**Bos taurus Gamma-glutamyl hydrolase (GGH)**

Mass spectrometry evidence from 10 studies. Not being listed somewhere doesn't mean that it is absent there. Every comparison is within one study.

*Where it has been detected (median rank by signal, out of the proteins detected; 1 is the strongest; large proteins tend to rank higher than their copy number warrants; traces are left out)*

• blood serum: #110 of 400 (1 study)
• vitreous humor: #300 of 1200 (1 study)
• sperm: #510 of 1700 (3 studies, 500 to 840)
• liver: #430 of 720 (1 study)
• anterior pituitary: #2200 of 3800 (1 study)
• kidney: #3000 of 5200 (1 study)

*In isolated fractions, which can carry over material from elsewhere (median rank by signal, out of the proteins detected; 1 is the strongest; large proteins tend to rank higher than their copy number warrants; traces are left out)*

• vitreous humor, extracellular vesicles: #200 of 970 (1 study)
• blood serum, filter-retained particles: #220 of 1100 (1 study)
• fetal bovine serum, small extracellular vesicles: #220 of 800 (1 study)

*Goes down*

• heat inactivation after EV depletion vs heat inactivation before EV depletion [small extracellular vesicles isolated by ultracentrifugation from foetal bovine serum]: 1.5-fold (n=3)